# Mus musculus Ncf1 – Neutrophil cytosol factor 1

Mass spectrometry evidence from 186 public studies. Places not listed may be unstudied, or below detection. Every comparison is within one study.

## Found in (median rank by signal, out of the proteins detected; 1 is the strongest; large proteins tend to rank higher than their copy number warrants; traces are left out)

bone marrow neutrophils [#110 of 3700 (4 studies, 76 to 120)]
lung neutrophils [#120 of 4000 (2 studies)]
Hoxb8-derived neutrophils [#140 of 3900 (1 study)]
monocytic MDSCs [#100 of 1900 (1 study)]
blood basophils [#200 of 3700 (1 study)]
blood myeloid cells [#270 of 6000 (1 study)]
lineage-negative bone marrow cells [#250 of 4000 (1 study)]
spinal cord macrophages [#390 of 8400 (1 study)]
N9 microglia [#360 of 6300 (1 study)]
myeloid-derived suppressor cells [#88 of 340 (1 study)]
forearm bone [#390 of 6400 (1 study)]
AML cells [#380 of 5600 (1 study)]
pelvis [#410 of 6100 (1 study)]
femur [#420 of 6200 (1 study)]
calvaria [#400 of 4600 (1 study)]
synovial fluid [#270 of 2000 (1 study)]
bone marrow monocytes [#400 of 4100 (1 study)]
kidney abscess (Mus musculus with Staphylococcus aureus) [#290 of 2100 (1 study)]
RAW264.7 cells [#450 of 4900 (5 studies, 360 to 730)]
preosteoclasts [#500 of 5600 (1 study)]
cultured microglia [#600 of 7000 (1 study)]
spleen B cells [#560 of 5900 (2 studies, 450 to 670)]
bone marrow inflammatory monocytes [#620 of 6700 (1 study)]
leukemia stem cells [#620 of 6100 (2 studies, 150 to 1100)]
bone marrow myeloid cells [#140 of 300 (1 study)]
B cells [#640 of 6000 (3 studies, 600 to 750)]
Hoxb8-derived macrophages [#590 of 5100 (2 studies, 420 to 760)]
peritoneal macrophages [#700 of 6800 (1 study)]
microglia [#670 of 5600 (10 studies, middle half 630 to 880)]
BMA3.1A7 cells [#690 of 5500 (1 study)]
bone marrow-derived dendritic cells [#510 of 2900 (2 studies, 500 to 520)]
marginal zone B cells [#680 of 4900 (1 study)]
splenic marginal zone B cells [#680 of 4900 (1 study)]
abscess interface (Mus musculus with Staphylococcus aureus) [#490 of 2200 (1 study)]
bone marrow-derived dendritic cells (Mus musculus with Murine coronavirus) [#530 of 2600 (1 study)]
bone marrow [#540 of 2600 (5 studies, 230 to 580)]
RAW264.7 cells (Mus musculus with Streptococcus suis) [#560 of 2800 (1 study)]
dorsal root ganglion macrophages [#460 of 1900 (1 study)]
hematopoietic progenitor cells [#880 of 6600 (1 study)]
blood progenitor cells [#980 of 8300 (1 study)]
bone marrow-derived macrophages (Mus musculus with Mycobacterium avium) [#510 of 2100 (1 study)]
J774A.1 cells [#900 of 5900 (1 study)]
IMG microglial cells [#1000 of 7700 (2 studies, 690 to 1400)]
bone marrow-derived macrophages [#710 of 3600 (13 studies, middle half 480 to 1200)]
alveolar macrophages [#760 of 4000 (1 study)]
activated B cells [#1100 of 7800 (2 studies, 1000 to 1100)]
peritoneal exudate cells [#830 of 4700 (1 study)]
MutuDC cells [#1000 of 6400 (1 study)]
Hoxb8-FL cells [#720 of 2600 (1 study)]
immortalized bone marrow-derived macrophages [#980 of 4400 (5 studies, 740 to 1000)]
immortalized macrophages [#1000 of 3400 (2 studies, 790 to 1200)]
macrophages [#1300 of 5500 (2 studies, 1100 to 1500)]
Th17 cells [#1400 of 6000 (1 study)]
BV-2 cells [#1400 of 6000 (5 studies, 1000 to 2000)]
spleen [#1500 of 6600 (11 studies, middle half 1200 to 1900)]
activated splenocytes [#1400 of 5000 (1 study)]
peritoneal mast cells [#1400 of 4700 (1 study)]
mast cells [#1800 of 6600 (1 study)]
liver-recruited macrophages [#1500 of 4600 (1 study)]
Hoxb8 progenitor cells [#1500 of 4800 (1 study)]
Ba/F3 cells [#1700 of 4900 (1 study)]
lymph node T cells [#2000 of 7000 (1 study)]
bronchoalveolar lavage fluid [#880 of 1300 (2 studies, 700 to 1100)]
induced regulatory T cells [#1500 of 3800 (1 study)]
cortical GFP-negative cells [#1600 of 3900 (2 studies, 1300 to 1800)]
saliva [#1400 of 2700 (1 study)]
gonadal white adipocytes [#2500 of 7600 (1 study)]
forebrain [#2500 of 7600 (1 study)]
cecal contents (microbial community with Mus musculus) [#1300 of 1800 (1 study)]
naive CD8+ T cells [#2100 of 4700 (2 studies, 1600 to 2500)]
lung tumor [#2500 of 5500 (1 study)]
CD4+ T cells [#2800 of 7100 (6 studies, 1500 to 3900)]
soleus muscle [#2300 of 4200 (1 study)]
CD8+ T cells [#2800 of 6600 (9 studies, middle half 2400 to 3000)]
splenic red pulp macrophages [#2900 of 6400 (1 study)]
inhibitory forebrain neurons [#2400 of 3800 (1 study)]
lung [#3400 of 6400 (12 studies, middle half 2700 to 4100)]
cortex [#3500 of 6700 (1 study)]
colon [#4000 of 8700 (2 studies, 3400 to 4700)]
skeletal muscle [#3500 of 6100 (2 studies, 2400 to 4500)]
diaphragm [#3700 of 6100 (1 study)]
Th2 cells [#4000 of 7200 (1 study)]
liver [#4000 of 7000 (11 studies, middle half 3500 to 4600)]
T cells [#4300 of 7400 (1 study)]
intestine [#4400 of 7800 (2 studies, 4100 to 4700)]
jejunum [#4400 of 7600 (2 studies, 3400 to 5500)]
subcutaneous white adipose tissue [#4300 of 7100 (2 studies, 3700 to 4900)]
visceral adipose tissue [#4900 of 8700 (1 study)]
pancreas [#4700 of 7900 (1 study)]
gonadal adipose tissue [#4300 of 6400 (1 study)]
ileum [#4200 of 6100 (1 study)]
cytotoxic T cells [#4400 of 6800 (2 studies, 4300 to 4500)]
cerebral cortex [#4700 of 6800 (1 study)]
thymus [#5100 of 7900 (2 studies, 4700 to 5400)]
subcutaneous adipose tissue [#5500 of 8700 (1 study)]
fibroblasts [#5300 of 7900 (1 study)]
mammary xenograft tumor (Homo sapiens with Mus musculus) [#5600 of 8300 (1 study)]

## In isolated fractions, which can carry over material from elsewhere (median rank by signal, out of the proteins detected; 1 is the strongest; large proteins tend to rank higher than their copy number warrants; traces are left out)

bone marrow neutrophils, neutrophil extracellular traps [#81 of 4600 (1 study)]
bone marrow neutrophils, neutrophil extracellular traps (Mus musculus with SFTS virus) [#100 of 4200 (1 study)]
bone marrow-derived dendritic cells, phagosomes [#160 of 2300 (1 study)]
bone marrow, cytoplasm [#350 of 7300 (1 study)]
RAW264.7 cells, phagosomes [#300 of 2800 (1 study)]
pancreas, extracellular matrix-enriched fraction [#350 of 1200 (1 study)]
spleen, integral membranes [#570 of 2200 (1 study)]
bone marrow, membranes [#1100 of 8500 (1 study)]
bone marrow-derived macrophages, phagosomes [#590 of 2100 (1 study)]
brain microvessels, microvascular fragments [#1800 of 9100 (1 study)]

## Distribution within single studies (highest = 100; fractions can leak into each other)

cultured microglia 100, microglia 68, BV-2 cells 23
bone marrow 100, spleen 24, lung 18, subcutaneous white adipose tissue 11, down to gonadal adipose tissue 9

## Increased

B cells purified from lymph nodes of adult C57BL/6 mice; anti-CD40 (40 h) vs naive: 1.5-fold (n=3)
B cells purified from lymph nodes of adult C57BL/6 mice; anti-IgM (40 h) vs naive: 2.7-fold (n=3)
B cells purified from lymph nodes of adult C57BL/6 mice; anti-IgM + anti-CD40 (40 h) vs naive: 2.5-fold (n=3)
mouse Ba/F3 pro-B cells expressing JAK2 V617F; Ybx1 shRNA knockdown vs non-targeting shRNA: 1.6-fold (n=4)
cytoplasmic fraction of bone marrow cells from INR leukemic mice co-cultured with bone marrow endothelial cells; Compound 27 Elovl1 inhibitor (5 days) vs vehicle: 1.6-fold (n=3)
bronchoalveolar lavage fluid of mice; LPS (48 h) vs unchallenged, wild type mice: 9.7-fold
bronchoalveolar lavage fluid of mice; LPS (48 h) vs unchallenged, mannose receptor knockout mice: 14-fold
CD8 T cells sorted from lymph nodes of P14 TCR-transgenic mice after in vitro peptide stimulation; PD184352 (2 uM) vs no inhibitor, both GP33-stimulated for 24 h: 2.2-fold (n=3)
FFPE colon tissue of mice; DSS colitis vs untreated: quantified only in DSS (n=3)
distal colon of mice; treated vs untreated: 3.3-fold (n=8)
epididymal visceral white adipose tissue of mice; 8 weeks high-fat diet vs 8 weeks regular chow: 8.3-fold (n=5)
epididymal visceral white adipose tissue of mice; 4 weeks high-fat diet then 4 weeks chow vs 8 weeks regular chow: 14-fold (n=5)
medium conditioned for 24 h by gonadal white adipose tissue adipocytes from high-fat-diet-fed mice; medium from Atg7 knockout adipocytes vs medium from wild type adipocytes, both on high-fat diet: 2.7-fold (n=4)
neutrophils differentiated from mouse Hoxb8 cells for 4 days vs mouse Hoxb8 cell-derived progenitors, before differentiation; day 4 neutrophils vs day 0 progenitors, control cells: 17-fold (n=3)
immortalized bone-marrow-derived macrophages from mice; Pam3CSK4 (100 ng/mL, 6 h) vs untreated: 1.7-fold (n=3)
immortalized bone-marrow-derived macrophages from mice; extracellular Kdo2-lipid A (1 ng/mL, 24 h) vs untreated: 1.6-fold (n=3)
immortalized bone-marrow-derived macrophages from mice; Pam3CSK4 priming then transfected Kdo2-lipid A vs untreated: 1.7-fold (n=3)
intestinal epithelial cells isolated from the colon of mice; wild-type Citrobacter rodentium infection vs uninfected: 1.4-fold (n=2)
liver of mice; CDAHFD vs regular chow: 2.5-fold (n=6)
liver of male C57BL/6 mice; CCl4 vs olive oil control: 1.5-fold (n=3)
livers of adult female mice after 24 h fasting; hepatocyte Tsc1 knockout with RagA GTP vs wild type: 1.8-fold (n=4)
liver of mice; advanced NASH (fibrotic) vs normal: 1.9-fold (n=8)
liver of adult male mice; fast food-mimicking diet vs low-fat diet, both at 22 °C for 24 weeks: 2.7-fold (n=6)
lung of adult male C57BL/6 mice; LPS plus insulin vs saline control: quantified only in LPS + insulin (n=3)
lung of mice; Bothrops jararaca venom (3 h) vs saline: 3.1-fold (n=6)
mouse macrophages in culture; Neisseria OMVs (50 µg/mL, 24 h) vs PBS: 1.5-fold (n=3)
cultured primary mouse mast cells; IgE and IL-33 vs untreated: 1.8-fold (n=4)
purified monocytic myeloid-derived suppressor cells differentiated ex vivo from bone marrow of C57BL/6 mice vs ex vivo differentiated bone marrow-derived myeloid cells of C57BL/6 mice cultured in B16F0-MCSF conditioned medium; monocytic MDSC vs TAM: 8.5-fold (n=3)
MutuDC dendritic cell line from mouse; CpG vs mock: 2.5-fold (n=3)
pancreas of mice; cerulein-induced acute pancreatitis vs sham: 3.1-fold (n=6)
proximal colon of mice; treated vs untreated: 3.6-fold (n=8)
right ventricle of mice; Pkp2 conditional knockout vs control: 1.8-fold (n=5)
sciatic nerve of 4-week-old male mice; spared nerve injury vs sham surgery, 14 days after: 1.7-fold (n=6)
back skin of adult mice; imiquimod with vehicle gel vs vehicle gel only: 3.9-fold (n=6)
spleen of C57BL/6J mice; 4 weeks vs 1 week of age: 1.8-fold (n=10)
murine T cells; hypoxia vs normoxia, wild type: 1.8-fold (n=4)

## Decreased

primary CD4+ T cells from mice transduced with a Foxk1 vector vs primary CD4+ T cells from mice transduced with an empty vector; FOXK1 overexpression vs empty vector, both activated with CD3/CD28 for 24 h: 1.6-fold (n=4)
primary CD4+ T cells from mice transduced with an empty vector; CD3/CD28 activation for 24 h vs non-stimulated, empty vector: 1.7-fold (n=4)
primary CD4+ T cells from mice transduced with an empty vector; CD3/CD28 activation for 48 h vs non-stimulated, empty vector: 2.3-fold (n=4)
activated CD8+ T cells from mice; NAE1 knockout vs wild type: quantified only in Wild type (n=4)
mouse CD8 T cells activated and expanded in culture for 8 days; Dot1l knockout vs wild type: 3.2-fold (n=4)
decellularized extracellular matrix of colon from mice; DSS colitis day 10 vs healthy: 1.7-fold (n=5)
immortalized bone-marrow-derived macrophages from mice; extracellular lipid IVa vs extracellular Kdo2-lipid A (1 ng/mL, 24 h): 1.6-fold (n=3)
liver of female Lal-/- (lysosomal acid lipase-deficient) mice; lanifibranor (30 mg/kg, 21 days) vs vehicle: 2.2-fold (n=4)
back skin of adult mice; zileuton vs vehicle gel, both with imiquimod: 1.8-fold (n=6)
back skin of adult mice; cligosiban vs vehicle gel, both with imiquimod: 2-fold (n=6)
back skin of adult mice; anti-IL-17RA antibody vs vehicle gel, both with imiquimod: 1.5-fold (n=6)
subcutaneous white adipose tissue of adult male C57BL/6 mice; high-fat diet in low responders vs control diet: 4.2-fold (n=5)
subcutaneous white adipose tissue of male C57BL/6J mice; cold (5 °C) vs thermoneutral (30 °C), 3 weeks: 1.6-fold (n=5)

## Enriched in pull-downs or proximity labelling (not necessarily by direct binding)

streptavidin pull-downs of biotin-tetrazine clicked proteins from mouse DC2.4 dendritic cells; 10 µM sterculic acid vs vehicle, no LPS: 2.7-fold (n=3)
streptavidin pull-downs of biotin-tetrazine clicked proteins from mouse DC2.4 dendritic cells; 10 µM sterculic acid vs vehicle, both after 100 ng/mL LPS for 24 h: 2.2-fold (n=3)

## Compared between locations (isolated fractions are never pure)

Mus musculus; GFP-positive interneurons vs GFP-negative cells, both from sham mice: 5.8-fold lower (n=6)
Mus musculus; GFP-positive interneurons vs GFP-negative cells, both sham: quantified only in GFP- sham (n=6)
Mus musculus; cTECs vs mTECs: 3.3-fold lower (n=3)
Mus musculus; abscess vs cortex, 4 days post infection: quantified only in Abscess 4 dpi (n=3)
Mus musculus; pDC vs cDC2: 1.6-fold higher (n=4)